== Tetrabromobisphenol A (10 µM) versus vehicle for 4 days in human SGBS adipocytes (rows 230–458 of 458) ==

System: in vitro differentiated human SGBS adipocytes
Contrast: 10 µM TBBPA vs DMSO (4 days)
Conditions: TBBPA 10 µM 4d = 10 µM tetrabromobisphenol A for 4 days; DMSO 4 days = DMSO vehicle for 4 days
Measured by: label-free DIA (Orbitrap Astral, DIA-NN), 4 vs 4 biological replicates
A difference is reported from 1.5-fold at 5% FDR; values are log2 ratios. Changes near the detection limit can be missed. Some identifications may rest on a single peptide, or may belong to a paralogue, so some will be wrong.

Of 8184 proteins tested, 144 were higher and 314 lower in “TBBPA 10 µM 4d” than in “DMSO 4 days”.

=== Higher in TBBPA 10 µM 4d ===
Gene name	Description	Log2 ratio	Replicates agreeing
POLRMT	DNA-directed RNA polymerase, mitochondrial	+0.7	4/4
PSAT1	Phosphoserine aminotransferase	+0.7	4/4
ORMDL1	ORM1-like protein 1	+0.7	4/4
AGL	Glycogen debranching enzyme	+0.7	4/4
SFXN2	Sideroflexin-2	+0.7	4/4
BCL2	Apoptosis regulator Bcl-2	+0.7	4/4
HOMER1	Homer protein homolog 1	+0.7	4/4
GAS6	Growth arrest-specific protein 6	+0.7	4/4
SPATS2L	SPATS2-like protein	+0.7	4/4
PRKAR2B	cAMP-dependent protein kinase type II-beta regulatory subunit	+0.7	4/4
CD14	Monocyte differentiation antigen CD14	+0.7	4/4
SPRY1	Protein sprouty homolog 1	+0.7	4/4
PRPF38A	Pre-mRNA-splicing factor 38A	+0.7	4/4
CRNKL1	Crooked neck-like protein 1	+0.7	4/4
VCAN	Versican core protein	+0.6	4/4
RIOK3	Serine/threonine-protein kinase RIO3	+0.6	4/4
IRS2	Insulin receptor substrate 2	+0.6	4/4
AIFM2	Ferroptosis suppressor protein 1	+0.6	4/4
MIA2	Melanoma inhibitory activity protein 2	+0.6	4/4
PTPN13	Tyrosine-protein phosphatase non-receptor type 13	+0.6	4/4
SEC24D	Protein transport protein Sec24D	+0.6	4/4
GAB2	GRB2-associated-binding protein 2	+0.6	4/4
KRTCAP2	Dolichyl-diphosphooligosaccharide--protein glycosyltransferase subunit KCP2	+0.6	4/4
CBLB	E3 ubiquitin-protein ligase CBL-B	+0.6	4/4
STT3A	Dolichyl-diphosphooligosaccharide--protein glycosyltransferase subunit STT3A	+0.6	4/4
GPT2	Alanine aminotransferase 2	+0.6	4/4
TMEM41A	Transmembrane protein 41A	+0.6	4/4
BET1	BET1 homolog	+0.6	4/4
SNW1	SNW domain-containing protein 1	+0.6	4/4
TBC1D20	TBC1 domain family member 20	+0.6	4/4
PRRC1	Protein PRRC1	+0.6	4/4
PPIP5K1	Inositol hexakisphosphate and diphosphoinositol-pentakisphosphate kinase 1	+0.6	4/4
TMEM41B	Transmembrane protein 41B	+0.6	4/4
SLC35F6	Solute carrier family 35 member F6	+0.6	4/4
SPRY4	Protein sprouty homolog 4	+0.6	4/4
EIF5	Eukaryotic translation initiation factor 5	+0.6	4/4
AURKAIP1	Small ribosomal subunit protein mS38	+0.6	4/4
SETD9	SET domain-containing protein 9	+0.6	4/4
GOLM2	Protein GOLM2	+0.6	4/4
SLFN5	Schlafen family member 5	+0.6	4/4
CAPN7	Calpain-7	+0.6	4/4
DDRGK1	DDRGK domain-containing protein 1	+0.6	4/4
DHX34	Probable ATP-dependent RNA helicase DHX34	+0.6	4/4
GLIPR2	Golgi-associated plant pathogenesis-related protein 1	+0.6	4/4

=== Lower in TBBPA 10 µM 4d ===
Gene name	Protein	Log2 ratio	Replicates agreeing
TOR3A	Torsin-3A	-1.0	4/4
SVBP	Small vasohibin-binding protein	-1.0	4/4
CCDC9B	Coiled-coil domain-containing protein 9B	-1.0	4/4
SGCE	Epsilon-sarcoglycan	-1.0	4/4
STEAP3	Metalloreductase STEAP3	-1.0	4/4
SOX9	Transcription factor SOX-9	-1.0	4/4
PPL	Periplakin	-1.0	4/4
DPT	Dermatopontin	-1.0	4/4
PDSS2	All trans-polyprenyl-diphosphate synthase PDSS2	-1.0	4/4
H1-4	Histone H1.4	-1.0	4/4
SARDH	Sarcosine dehydrogenase, mitochondrial	-1.0	4/4
ATG2A	Autophagy-related protein 2 homolog A	-1.0	4/4
PRXL2C	Peroxiredoxin-like 2C	-1.0	4/4
SRGN	Serglycin	-1.0	4/4
MCM6	DNA replication licensing factor MCM6	-1.0	4/4
PRORP	Mitochondrial ribonuclease P catalytic subunit	-1.0	4/4
KIAA1217	Sickle tail protein homolog	-1.0	4/4
IRS1	Insulin receptor substrate 1	-1.0	4/4
MYDGF	Myeloid-derived growth factor	-1.0	4/4
SDF2	Stromal cell-derived factor 2	-1.0	4/4
PLD3	5'-3' exonuclease PLD3	-1.0	4/4
PEDS1	Plasmanylethanolamine desaturase 1	-1.0	4/4
KCT2	Keratinocyte-associated transmembrane protein 2	-1.0	4/4
CDK5RAP1	Mitochondrial tRNA methylthiotransferase CDK5RAP1	-1.0	4/4
P4HA1	Prolyl 4-hydroxylase subunit alpha-1	-1.0	4/4
YBEY	Endoribonuclease YbeY	-0.9	4/4
BTD	Biotinidase	-0.9	4/4
TLE5	TLE family member 5	-0.9	4/4
H2AZ2/H2AZ1	Histone H2A.V	-0.9	4/4
SMUG1	Single-strand selective monofunctional uracil DNA glycosylase	-0.9	4/4
RELB	Transcription factor RelB	-0.9	4/4
TMEM63A	Mechanosensitive cation channel TMEM63A	-0.9	4/4
ENGASE	Cytosolic endo-beta-N-acetylglucosaminidase	-0.9	4/4
B3GLCT	Beta-1,3-glucosyltransferase	-0.9	4/4
AMBRA1	Activating molecule in BECN1-regulated autophagy protein 1	-0.9	4/4
TTPAL	Alpha-tocopherol transfer protein-like	-0.9	4/4
CYGB	Cytoglobin	-0.9	4/4
LDB1	LIM domain-binding protein 1	-0.9	4/4
ADAMTSL4	ADAMTS-like protein 4	-0.9	4/4
H2AX	Histone H2AX	-0.9	4/4
ABCA8	ABC-type organic anion transporter ABCA8	-0.9	4/4
ERF	ETS domain-containing transcription factor ERF	-0.9	4/4
UQCR11	Cytochrome b-c1 complex subunit 10	-0.9	4/4
LIPA	Lysosomal acid lipase/cholesteryl ester hydrolase	-0.9	4/4
SPTLC1	Serine palmitoyltransferase 1	-0.9	4/4
ACIN1	Apoptotic chromatin condensation inducer in the nucleus	-0.9	4/4
ECSIT	Evolutionarily conserved signaling intermediate in Toll pathway, mitochondrial	-0.9	4/4
TNS2	Tensin-2	-0.9	4/4
PRMT7	Protein arginine N-methyltransferase 7	-0.9	4/4
GTF2I	General transcription factor II-I	-0.9	4/4
FRMD8	FERM domain-containing protein 8	-0.9	4/4
SNCG	Gamma-synuclein	-0.9	4/4
ATG9A	Autophagy-related protein 9A	-0.9	4/4
CPM	Carboxypeptidase M	-0.9	4/4
COL4A2	Collagen alpha-2(IV) chain	-0.9	4/4
PLXND1	Plexin-D1	-0.9	4/4
DNAJB11	DnaJ homolog subfamily B member 11	-0.8	4/4
CNTNAP1	Contactin-associated protein 1	-0.8	4/4
THOC2	THO complex subunit 2	-0.8	4/4
BCL6	B-cell lymphoma 6 protein	-0.8	3/3
ATXN7L3B	Ataxin-7-like protein 3B	-0.8	4/4
SDC4	Syndecan-4	-0.8	4/4
PLXNA3	Plexin-A3	-0.8	4/4
DSE	Dermatan-sulfate epimerase	-0.8	4/4
TUT1	Speckle targeted PIP5K1A-regulated poly(A) polymerase	-0.8	4/4
ABCA6	ATP-binding cassette sub-family A member 6	-0.8	4/4
ACLY	ATP-citrate synthase	-0.8	4/4
H3-7	Histone H3-7	-0.8	4/4
SEC62	Translocation protein SEC62	-0.8	4/4
OSMR	Oncostatin-M-specific receptor subunit beta	-0.8	4/4
MAN1A1	Mannosyl-oligosaccharide 1,2-alpha-mannosidase IA	-0.8	4/4
MCM4	DNA replication licensing factor MCM4	-0.8	4/4
SESN3	Sestrin-3	-0.8	4/4
CD9	CD9 antigen	-0.8	4/4
TMEM101	Transmembrane protein 101	-0.8	4/4
TMEM256	Transmembrane protein 256	-0.8	4/4
FKBP5	Peptidyl-prolyl cis-trans isomerase FKBP5	-0.8	4/4
ANKRD35	Ankyrin repeat domain-containing protein 35	-0.8	4/4
THOC6	THO complex subunit 6	-0.8	4/4
BTF3	Transcription factor BTF3	-0.8	4/4
RBMX	RNA-binding motif protein, X chromosome	-0.8	4/4
TIA1	Cytotoxic granule associated RNA binding protein TIA1	-0.8	4/4
ATR	Serine/threonine-protein kinase ATR	-0.8	4/4
NIP7	60S ribosome subunit biogenesis protein NIP7 homolog	-0.8	4/4
TMX2	Thioredoxin-related transmembrane protein 2	-0.8	4/4
SGCB	Beta-sarcoglycan	-0.8	4/4
H4C1	Histone H4	-0.8	4/4
CSPG4	Chondroitin sulfate proteoglycan 4	-0.8	4/4
TTC7A	Tetratricopeptide repeat protein 7A	-0.8	4/4
LPIN2	Phosphatidate phosphatase LPIN2	-0.8	4/4
TTC13	Tetratricopeptide repeat protein 13	-0.8	4/4
RPUSD4	Pseudouridylate synthase RPUSD4, mitochondrial	-0.8	4/4
AKAP8	A-kinase anchor protein 8	-0.8	4/4
DNASE1L1	Deoxyribonuclease-1-like 1	-0.8	4/4
SH2B1	SH2B adapter protein 1	-0.7	4/4
GHITM	Growth hormone-inducible transmembrane protein	-0.7	4/4
MT-CO3	Cytochrome c oxidase subunit 3	-0.7	4/4
MDFIC	MyoD family inhibitor domain-containing protein	-0.7	4/4
NAPEPLD	N-acyl-phosphatidylethanolamine-hydrolyzing phospholipase D	-0.7	4/4
GPC6	Glypican-6	-0.7	4/4
HSP90AB2P	Putative heat shock protein HSP 90-beta 2	-0.7	3/3
H2BC11/H2BC21	Histone H2B type 1-J	-0.7	4/4
RALY	RNA-binding protein Raly	-0.7	4/4
PMM1	Phosphomannomutase 1	-0.7	4/4
NDRG3	Protein NDRG3	-0.7	4/4
ST6GALNAC4	Alpha-N-acetyl-neuraminyl-2,3-beta-galactosyl-1,3-N-acetyl-galactosaminide alpha-2,6-sialyltransferase	-0.7	4/4
SARAF	Store-operated calcium entry-associated regulatory factor	-0.7	4/4
ELAC2	Zinc phosphodiesterase ELAC protein 2	-0.7	4/4
DNAJC16	DnaJ homolog subfamily C member 16	-0.7	4/4
DAG1	Dystroglycan 1	-0.7	4/4
NR2F6	Nuclear receptor subfamily 2 group F member 6	-0.7	4/4
LRRC8A	Volume-regulated anion channel subunit LRRC8A	-0.7	4/4
SLC4A2	Anion exchange protein 2	-0.7	4/4
CHTOP	Chromatin target of PRMT1 protein	-0.7	4/4
ABCA2	ATP-binding cassette sub-family A member 2	-0.7	4/4
TOP2B	DNA topoisomerase 2-beta	-0.7	4/4
RRP1B	Ribosomal RNA processing protein 1 homolog B	-0.7	4/4
HDGFL2	Hepatoma-derived growth factor-related protein 2	-0.7	4/4
STEAP2	Metalloreductase STEAP2	-0.7	4/4
MFAP3	Microfibril-associated glycoprotein 3	-0.7	4/4
KDM5C	Lysine-specific demethylase 5C	-0.7	4/4
TRA2A	Transformer-2 protein homolog alpha	-0.7	4/4
ANKRD13A	Ankyrin repeat domain-containing protein 13A	-0.7	4/4
ATP13A3	Polyamine-transporting ATPase 13A3	-0.7	4/4
USP28	Ubiquitin carboxyl-terminal hydrolase 28	-0.7	4/4
ERAP1	Endoplasmic reticulum aminopeptidase 1	-0.7	4/4
RBBP4	Histone-binding protein RBBP4	-0.7	4/4
TTYH3	Protein tweety homolog 3	-0.7	4/4
ATG2B	Autophagy-related protein 2 homolog B	-0.7	4/4
SMARCA1	SWI/SNF-related matrix-associated actin-dependent regulator of chromatin subfamily A member 1	-0.7	4/4
IRAK3	Interleukin-1 receptor-associated kinase 3	-0.7	4/4
CDS2	Phosphatidate cytidylyltransferase 2	-0.7	4/4
CARD6	Caspase recruitment domain-containing protein 6	-0.7	4/4
SLC38A10	Solute carrier family 38 member 10	-0.7	4/4
ERP44	Endoplasmic reticulum resident protein 44	-0.7	4/4
RAB5IF	GEL complex subunit OPTI	-0.7	4/4
TRIT1	tRNA dimethylallyltransferase	-0.7	4/4
LAMA2	Laminin subunit alpha-2	-0.7	4/4
IFT25	Intraflagellar transport protein 25 homolog	-0.7	4/4
FPGS	Folylpolyglutamate synthase, mitochondrial	-0.7	4/4
ALG1	Chitobiosyldiphosphodolichol beta-mannosyltransferase	-0.7	4/4
ARHGAP20	Rho GTPase-activating protein 20	-0.7	4/4
SELENOO	Protein adenylyltransferase SelO, mitochondrial	-0.7	4/4
NRCAM	Neuronal cell adhesion molecule	-0.7	4/4
FBLN2	Fibulin-2	-0.7	4/4
LARP4	La-related protein 4	-0.7	4/4
BLTP1	Bridge-like lipid transfer protein family member 1	-0.6	4/4
ENG	Endoglin	-0.6	4/4
HNRNPC	Heterogeneous nuclear ribonucleoproteins C1/C2	-0.6	4/4
PLOD1	Procollagen-lysine,2-oxoglutarate 5-dioxygenase 1	-0.6	4/4
KANK2	KN motif and ankyrin repeat domain-containing protein 2	-0.6	4/4
MT-ND1	NADH-ubiquinone oxidoreductase chain 1	-0.6	4/4
OXA1L	Mitochondrial inner membrane protein OXA1L	-0.6	4/4
FYCO1	FYVE and coiled-coil domain-containing protein 1	-0.6	4/4
MOCS1	Molybdenum cofactor biosynthesis protein 1	-0.6	4/4
IFITM3	Interferon-induced transmembrane protein 3	-0.6	4/4
CHAC2	Glutathione-specific gamma-glutamylcyclotransferase 2	-0.6	4/4
TNS1	Tensin-1	-0.6	4/4
COLGALT1	Procollagen galactosyltransferase 1	-0.6	4/4
MYH9	Myosin-9	-0.6	4/4
EARS2	Nondiscriminating glutamyl-tRNA synthetase EARS2, mitochondrial	-0.6	4/4
MAOA	Amine oxidase [flavin-containing] A	-0.6	4/4
PHKA1	Phosphorylase b kinase regulatory subunit alpha, skeletal muscle isoform	-0.6	4/4
COL15A1	Collagen alpha-1(XV) chain	-0.6	4/4
HDAC7	Histone deacetylase 7	-0.6	4/4
MRTO4	mRNA turnover protein 4 homolog	-0.6	4/4
SELENOT	Thioredoxin reductase-like selenoprotein T	-0.6	4/4
NCOR2	Nuclear receptor corepressor 2	-0.6	4/4
TGFBR2	TGF-beta receptor type-2	-0.6	4/4
CELF2	CUGBP Elav-like family member 2	-0.6	4/4
PHLDB1	Pleckstrin homology-like domain family B member 1	-0.6	4/4
SGCD	Delta-sarcoglycan	-0.6	4/4
MNAT1	CDK-activating kinase assembly factor MAT1	-0.6	4/4
DHX15	ATP-dependent RNA helicase DHX15	-0.6	4/4
SMG9	Nonsense-mediated mRNA decay factor SMG9	-0.6	4/4
POGLUT3	Protein O-glucosyltransferase 3	-0.6	4/4
NOP2	28S rRNA (cytosine(4447)-C(5))-methyltransferase	-0.6	4/4
KPNA2	Importin subunit alpha-1	-0.6	4/4
COX15	Heme A synthase COX15	-0.6	4/4
PDCL	Phosducin-like protein	-0.6	4/4
UAP1	UDP-N-acetylhexosamine pyrophosphorylase	-0.6	4/4
ZHX3	Zinc fingers and homeoboxes protein 3	-0.6	4/4
BCKDK	Branched-chain alpha-ketoacid dehydrogenase kinase	-0.6	4/4
EPS8L2	Epidermal growth factor receptor kinase substrate 8-like protein 2	-0.6	4/4
LTV1	Protein LTV1 homolog	-0.6	4/4